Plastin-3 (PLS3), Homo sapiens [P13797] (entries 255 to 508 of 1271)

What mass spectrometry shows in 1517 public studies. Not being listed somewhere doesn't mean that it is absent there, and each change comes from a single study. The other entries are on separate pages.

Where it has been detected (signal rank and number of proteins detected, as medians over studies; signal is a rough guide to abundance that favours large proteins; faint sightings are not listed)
* glioma stem cells — no. 350 of 7000 (3 studies, 300 to 750)
* HGEK-16 gingival keratinocytes — no. 230 of 3100 (1 study)
* MDA-MB-231 cells — no. 270 of 4100 (39 studies, middle half 180 to 350)
* Flp-In T-REx 293 cells — no. 380 of 8300 (1 study)
* medulla-derived Silk-Ovarioids — no. 100 of 580 (1 study)
* synovial fibroblasts — no. 200 of 2200 (3 studies, 89 to 360)
* aortic valve — no. 260 of 3800 (1 study)
* H4 neuroglioma cells — no. 250 of 3500 (1 study)
* MNT-1 cells — no. 330 of 5800 (2 studies, 310 to 340)
* IMR-90 cells — no. 370 of 7500 (1 study)
* hepatocyte-like cells — no. 250 of 3300 (1 study)
* HLE-B3 cells — no. 300 of 4600 (1 study)
* HEK293T cells (Homo sapiens with Human immunodeficiency virus 2) — no. 120 of 820 (1 study)
* Panc 10.05 cells — no. 320 of 5500 (1 study)
* MCF7 and T47D cells — no. 380 of 7400 (1 study)
* thrombus — no. 210 of 2300 (1 study)
* Flp-In 293 cells — no. 390 of 7700 (1 study)
* Panc-1 cells — no. 330 of 5600 (8 studies, middle half 250 to 580)
* EBC-1 cells — no. 320 of 5000 (2 studies, 180 to 450)
* MDA-MB-436 cells — no. 180 of 1600 (1 study)
* MDA-MB-231-LM2 cells — no. 340 of 5600 (1 study)
* telencephalic organoids — no. 350 of 5900 (1 study)
* RPTEC/TERT1 cells — no. 260 of 3300 (2 studies, 210 to 310)
* Huh7 cells (Homo sapiens with SARS coronavirus) — no. 360 of 6500 (1 study)
* Hep3B2.1-7 cells — no. 370 of 6600 (1 study)
* HFF-1 cells — no. 320 of 4700 (4 studies, 180 to 510)
* Huh7 cells (Homo sapiens with Severe acute respiratory syndrome coronavirus 2) — no. 360 of 5900 (2 studies, 280 to 430)
* limbal epithelial stem cells — no. 300 of 4100 (1 study)
* gingival fibroblasts (Homo sapiens with Human alphaherpesvirus 1) — no. 340 of 5200 (1 study)
* A431/CCKBR cells — no. 280 of 3500 (1 study)
* adipose-derived stem cells — no. 260 of 3100 (1 study)
* KYSE-270 cells — no. 430 of 8300 (1 study)
* TIG-3 cells — no. 390 of 6700 (1 study)
* muscle-tendon tissue — no. 260 of 3000 (1 study)
* T-REx-293 cells — no. 400 of 7100 (2 studies, 110 to 690)
* tear fluid — no. 220 of 2100 (8 studies, middle half 170 to 260)
* pancreatic cancer cell lines — no. 290 of 3500 (1 study)
* A549-ACE2 cells (Homo sapiens with Severe acute respiratory syndrome-related coronavirus) — no. 370 of 5700 (1 study)
* C-28/I2 cells — no. 300 of 3800 (1 study)
* H1792 cells — no. 260 of 2900 (1 study)
* SCaBER cells — no. 360 of 5400 (1 study)
* articular cartilage — no. 310 of 3800 (2 studies, 220 to 390)
* NCI-H838 cells — no. 280 of 3100 (1 study)
* olfactory neuroepithelial cells — no. 270 of 2900 (1 study)
* GP2d cells — no. 400 of 6200 (1 study)
* HPAF-II cells — no. 260 of 2700 (3 studies, 220 to 400)
* SW1710 cells — no. 250 of 2500 (1 study)
* BT40 cells — no. 340 of 4600 (1 study)
* jaw bone — no. 69 of 190 (1 study)
* oral squamous cell carcinoma — no. 340 of 4600 (1 study)
* tumor interstitial fluid — no. 190 of 1400 (2 studies)
* OSU-CLL cells — no. 150 of 840 (1 study)
* bone marrow mesenchymal progenitor cells — no. 300 of 3500 (1 study)
* lymph node — no. 230 of 2000 (1 study)
* HMEC-1 cells — no. 300 of 3300 (1 study)
* fibroblastic foci — no. 230 of 2000 (2 studies, 200 to 270)
* cortex-derived Silk-Ovarioids — no. 120 of 580 (1 study)
* SK-OV-3 cells — no. 340 of 4400 (4 studies, 160 to 600)
* iPSC-derived astrocytes — no. 440 of 6800 (4 studies, 240 to 640)
* arterial media — no. 140 of 670 (1 study)
* UM-UC-3 cells — no. 340 of 4100 (2 studies, 340 to 350)
* UPMM2 cells — no. 290 of 3000 (1 study)
* glioblastoma cells — no. 370 of 4800 (6 studies, 120 to 920)
* metastatic tumor — no. 240 of 2100 (1 study)
* tear fluid and conjunctival cells — no. 180 of 1100 (1 study)
* A431 cells — no. 420 of 6200 (4 studies, 320 to 1000)
* pluripotent stem cells — no. 410 of 5600 (1 study)
* trophoblast stem cells — no. 390 of 5200 (2 studies, 120 to 660)
* UMRC-2 cells — no. 270 of 2400 (1 study)
* patient-derived glioblastoma cells — no. 350 of 4100 (1 study)
* SW620 cells — no. 390 of 5000 (6 studies, 240 to 950)
* SNU-C5 cells (Homo sapiens with Escherichia coli) — no. 530 of 9100 (1 study)
* CFPAC-1 cells — no. 260 of 2200 (2 studies)
* kidney cortex — no. 380 of 4600 (2 studies, 360 to 400)
* glioblastoma stem cells — no. 300 of 2900 (2 studies, 240 to 370)
* SNU-C5 cells — no. 500 of 8000 (1 study)
* mitral valve — no. 240 of 1900 (2 studies, 95 to 390)
* HFE cells — no. 230 of 1700 (1 study)
* cartilage — no. 140 of 620 (1 study)
* OE33 cells — no. 380 of 4600 (2 studies, 340 to 430)
* lung — no. 320 of 3100 (11 studies, middle half 200 to 420)
* pancreatic stroma — no. 260 of 2000 (1 study)
* ovarian carcinoma — no. 380 of 4400 (1 study)
* embryoid bodies — no. 490 of 7200 (1 study)
* H1975 cells — no. 320 of 3000 (1 study)
* Capan-2 cells — no. 290 of 2400 (3 studies, 280 to 340)
* ACHN cells — no. 340 of 3400 (1 study)
* iPSC-derived endothelial cells — no. 480 of 6700 (1 study)
* pancreatic duct-like organoids — no. 430 of 5200 (2 studies, 340 to 520)
* spleen — no. 340 of 3200 (1 study)
* gastric cancer cell lines — no. 520 of 7500 (1 study)
* cancer cell lines — no. 500 of 6900 (2 studies, 310 to 700)
* epithelial cells — no. 320 of 2900 (1 study)
* induced hepatocytes — no. 470 of 5900 (1 study)
* alveolar type 2 epithelial cells — no. 310 of 2600 (1 study)
* dental pulp — no. 180 of 870 (1 study)
* BEAS-2B cells — no. 310 of 2500 (3 studies, 250 to 740)
* visceral adipose tissue — no. 300 of 2300 (3 studies, 200 to 400)
* HT-1080 cells — no. 450 of 5000 (5 studies, 260 to 570)
* prostate cancer cells — no. 530 of 7100 (3 studies, 230 to 920)
* D283 Med cells — no. 620 of 9600 (1 study)
* WM-266-4 cells — no. 320 of 2500 (1 study)
* nasal epithelium ALI culture (Homo sapiens with Severe acute respiratory syndrome coronavirus 2) — no. 420 of 4300 (1 study)
* stratum corneum — no. 380 of 3500 (1 study)
* dermal interstitial fluid — no. 230 of 1300 (1 study)
* SUM159PT cells — no. 480 of 5600 (6 studies, 260 to 600)
* UPMM3 cells — no. 360 of 3200 (1 study)
* MCF10A cells — no. 380 of 3400 (11 studies, middle half 280 to 440)
* NCI-H23 cells — no. 480 of 5400 (2 studies, 350 to 610)
* stem cell-derived islets — no. 450 of 4700 (1 study)
* nasal epithelium ALI culture — no. 430 of 4300 (1 study)
* 786-O cells — no. 290 of 1900 (2 studies, 260 to 320)
* granulosa cells — no. 420 of 4000 (4 studies, 320 to 680)
* JHOC-5 cells — no. 550 of 6900 (2 studies, 460 to 630)
* liver metastasis — no. 550 of 7000 (1 study)
* Calu-3 cells (Homo sapiens with Severe acute respiratory syndrome coronavirus 2) — no. 570 of 7400 (4 studies, 190 to 1900)
* hepatocytes — no. 400 of 3500 (7 studies, 220 to 1200)
* tumor — no. 520 of 6200 (1 study)
* ovarian tumor — no. 570 of 7300 (3 studies, 570 to 1100)
* NT2 cells — no. 520 of 6100 (2 studies, 470 to 570)
* 22Rv1 cells — no. 480 of 5100 (9 studies, middle half 370 to 560)
* SUIT-2 cells — no. 320 of 2300 (2 studies)
* OE19 cells — no. 380 of 3200 (1 study)
* anus — no. 340 of 2600 (1 study)
* sputum — no. 290 of 1800 (3 studies, 290 to 380)
* A1847 cells — no. 450 of 4400 (1 study)
* melanoma — no. 580 of 7300 (3 studies, 290 to 660)
* Huh7 cells — no. 560 of 6900 (13 studies, middle half 320 to 920)
* Huh7 cells (Homo sapiens with MERS coronavirus) — no. 560 of 6900 (1 study)
* induced pluripotent stem cells — no. 570 of 7000 (20 studies, middle half 400 to 740)
* gingival crevicular fluid (Homo sapiens with microbial community) — no. 340 of 2500 (1 study)
* low-grade serous ovarian cancer cells — no. 400 of 3400 (1 study)
* teratoma — no. 410 of 3400 (1 study)
* BPH1 cells — no. 280 of 1600 (1 study)
* U-87 MG cells — no. 510 of 5200 (4 studies, 290 to 710)
* Calu-3 cells — no. 610 of 7400 (2 studies, 600 to 630)
* pancreatic islets — no. 490 of 4700 (3 studies, 360 to 1900)
* Huh1 cells — no. 550 of 5900 (2 studies, 310 to 790)
* MKN cells — no. 340 of 2200 (1 study)
* thyroid gland — no. 460 of 4000 (3 studies, 260 to 580)
* liver — no. 500 of 4700 (21 studies, middle half 340 to 690)
* VM-Cub-1 cells — no. 360 of 2400 (1 study)
* breast — no. 480 of 4200 (4 studies, 170 to 730)
* bile — no. 340 of 2000 (2 studies, 230 to 440)
* SNU-387 cells — no. 590 of 6300 (2 studies, 410 to 770)
* ES-2 cells — no. 520 of 4800 (1 study)
* NUGC cells — no. 360 of 2200 (1 study)
* 143B cells — no. 510 of 4500 (1 study)
* hepatic progenitor cells — no. 440 of 3400 (1 study)
* KBM-7 cells — no. 650 of 7500 (1 study)
* HAP1 cells — no. 630 of 7000 (11 studies, middle half 350 to 750)
* adipocytes — no. 470 of 3700 (2 studies, 460 to 480)
* mural thrombus — no. 320 of 1700 (1 study)
* pancreatic tumor epithelium — no. 430 of 3200 (1 study)
* left atrium — no. 560 of 5300 (1 study)
* pancreatic ductal adenocarcinoma xenograft (Homo sapiens with Mus musculus) — no. 410 of 2800 (1 study)
* iPSC-derived cardiomyocyte differentiation culture — no. 510 of 4400 (1 study)
* dermis — no. 330 of 1800 (2 studies, 140 to 520)
* fibroblasts (Homo sapiens with Human betaherpesvirus 5) — no. 650 of 6900 (1 study)
* esophageal epithelium — no. 390 of 2500 (1 study)
* BLM cells — no. 690 of 7700 (1 study)
* epithelium overlying fibroblastic foci — no. 390 of 2500 (1 study)
* HCC1937 cells — no. 500 of 4100 (1 study)
* temporal artery — no. 510 of 4200 (1 study)
* SK-HEP-1 cells — no. 480 of 3600 (1 study)
* Merkel cell carcinoma xenograft tumor (Homo sapiens with Mus musculus) — no. 820 of 11000 (1 study)
* PSN1 cells — no. 750 of 8900 (1 study)
* white matter — no. 440 of 3100 (4 studies, 320 to 710)
* IGROV1 cells — no. 580 of 5200 (1 study)
* outer annulus fibrosus — no. 310 of 1500 (1 study)
* intestinal epithelial cell monolayers — no. 600 of 5500 (1 study)
* Patu-T cells — no. 420 of 2800 (1 study)
* DAOY cells — no. 630 of 5900 (2 studies, 330 to 930)
* OV81.2 cells — no. 690 of 7200 (1 study)
* NCM460 cells — no. 300 of 1300 (1 study)
* tumor pericytes — no. 610 of 5600 (1 study)
* myospheres — no. 410 of 2500 (1 study)
* BJ fibroblasts — no. 410 of 2500 (1 study)
* SNU-475 cells — no. 270 of 1000 (1 study)
* EGI-1 cells — no. 640 of 5800 (1 study)
* right atrium — no. 610 of 5200 (2 studies, 510 to 710)
* DKFZ-BT66 cells — no. 640 of 5700 (1 study)
* giant cell tumor of bone cells — no. 710 of 7000 (1 study)
* HCT116 cells — no. 610 of 5100 (34 studies, middle half 510 to 710)
* HFF cells infected with parasites (Toxoplasma gondii with Homo sapiens) — no. 540 of 4000 (1 study)
* ChiPS4 cells — no. 530 of 3900 (1 study)
* saliva — no. 230 of 750 (12 studies, middle half 130 to 260)
* cerebral organoids — no. 670 of 6100 (7 studies, 50 to 1500)
* menstrual blood-derived mesenchymal stem cells — no. 310 of 1300 (1 study)
* H9 embryonic stem cells — no. 580 of 4600 (1 study)
* LGG275 astrocytoma cells — no. 630 of 5300 (1 study)
* umbilical artery — no. 190 of 500 (1 study)
* paraganglioma — no. 510 of 3500 (1 study)
* tubulointerstitium — no. 310 of 1300 (1 study)
* cortical organoids — no. 610 of 4900 (4 studies, 430 to 2700)
* hepatocyte spheroids — no. 500 of 3200 (3 studies, 450 to 530)
* subcutaneous adipose tissue — no. 490 of 3100 (4 studies, 200 to 850)
* myotubes — no. 440 of 2500 (3 studies, 330 to 1100)
* iPSC-derived cardiac cells — no. 730 of 6800 (1 study)
* pancreatic β-like cell spheroids — no. 430 of 2400 (1 study)
* prefrontal cortex — no. 640 of 5100 (2 studies, 500 to 790)
* H1299 cells — no. 770 of 7300 (3 studies, 340 to 1200)
* Caki-2 cells — no. 410 of 2100 (2 studies, 300 to 530)
* lung adenocarcinoma — no. 630 of 4800 (2 studies, 550 to 710)
* primary hepatocytes — no. 640 of 4900 (3 studies, 540 to 850)
* proximal tubular epithelial cells — no. 720 of 6400 (1 study)
* NB1 cells — no. 840 of 8300 (2 studies, 580 to 1100)
* NCI-H660 cells — no. 890 of 9500 (1 study)
* A375R cells — no. 690 of 5600 (1 study)
* intrahepatic cholangiocarcinoma cell lines — no. 480 of 2700 (1 study)
* NLF cells — no. 560 of 3600 (1 study)
* cultured cancer cells — no. 860 of 8300 (1 study)
* OVCAR-8 cells — no. 610 of 4100 (2 studies, 600 to 610)
* KM12L4a cells — no. 710 of 5600 (1 study)
* U2OS cells — no. 690 of 5200 (18 studies, middle half 440 to 840)
* myoblasts — no. 490 of 2700 (2 studies, 420 to 560)
* Caki-1 cells — no. 450 of 2200 (3 studies, 180 to 480)
* sweat — no. 290 of 920 (2 studies)
* MSTO-211H spheroids — no. 180 of 360 (1 study)
* RD cells — no. 850 of 7700 (2 studies, 780 to 920)
* triple-negative breast cancer cells — no. 470 of 2300 (1 study)
* LS180 cells — no. 1000 of 11000 (1 study)
* anterior lens capsule — no. 730 of 5500 (1 study)
* kidney — no. 540 of 3000 (9 studies, middle half 360 to 760)
* placental villi (Homo sapiens with Zika virus) — no. 560 of 3200 (1 study)
* ovary — no. 600 of 3600 (2 studies, 540 to 650)
* MCF-7 cells — no. 640 of 4100 (24 studies, middle half 500 to 1800)
* myoblasts (Homo sapiens with Zika virus) — no. 580 of 3300 (1 study)
* neural progenitor cells — no. 810 of 6500 (4 studies, 350 to 3000)
* occipital artery — no. 660 of 4200 (1 study)
* DLD-1 cells — no. 630 of 3800 (9 studies, middle half 540 to 720)
* pheochromocytoma cells — no. 610 of 3600 (1 study)
* astrocytes — no. 640 of 4000 (3 studies, 190 to 850)
* LN-18 cells — no. 480 of 2300 (1 study)
* A2780 cells — no. 800 of 6100 (4 studies, 580 to 1400)
* MIA PaCa-2 cells — no. 730 of 5100 (11 studies, middle half 390 to 1100)
* MO3.13 cells — no. 460 of 2000 (3 studies, 430 to 1100)
* SK-MEL-2 cells — no. 840 of 6600 (1 study)
* liver spheroids — no. 630 of 3700 (2 studies, 300 to 960)
* lung alveoli — no. 420 of 1700 (1 study)
* kidney perfusate — no. 180 of 310 (1 study)
* T47D cells — no. 680 of 4300 (8 studies, middle half 430 to 800)
* A673 cells — no. 810 of 5900 (2 studies, 620 to 1000)
* SK-BR-3 cells — no. 780 of 5600 (3 studies, 550 to 860)
* A375 cells — no. 790 of 5600 (14 studies, middle half 600 to 960)
* metastatic pancreatic ductal adenocarcinoma tumor — no. 880 of 7000 (1 study)
* AGS cells — no. 770 of 5300 (3 studies, 360 to 1200)
* ReN-derived astrocytes — no. 520 of 2300 (1 study)
* H4 cells — no. 770 of 5100 (1 study)
* SW480 and SW620 cells — no. 650 of 3700 (1 study)
* urinary bladder — no. 600 of 3100 (2 studies, 540 to 660)
* placental villi — no. 620 of 3200 (1 study)
* KM12 cells — no. 810 of 5500 (2 studies, 220 to 1400)
* HepG2 cells — no. 850 of 6000 (20 studies, middle half 520 to 1100)